## PP_1274 (Oxidoreductase, short-chain dehydrogenase/reductase family) in Pseudomonas putida

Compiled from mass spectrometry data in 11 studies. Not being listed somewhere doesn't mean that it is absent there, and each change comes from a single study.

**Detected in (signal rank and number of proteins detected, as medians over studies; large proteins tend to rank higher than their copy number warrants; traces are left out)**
- cultured cells  no. 1200 of 2000 (10 studies, middle half 1100 to 1400)

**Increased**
- Pseudomonas putida KT2440 wild-type strain cultures | acetate vs glucose as carbon source | 3.8× (n=3)
- Pseudomonas putida KT2440 CRISPRi strains engineered for isoprenol production | CRISPRi PP_0813+PP_0814+PP_0815 vs control strain | 2.2× (n=3)

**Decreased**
- engineered Pseudomonas putida KT2440 strain grown in M9 minimal medium | p-coumarate added to D-alanine and L-malate vs D-alanine and L-malate alone | 2.7× (n=3)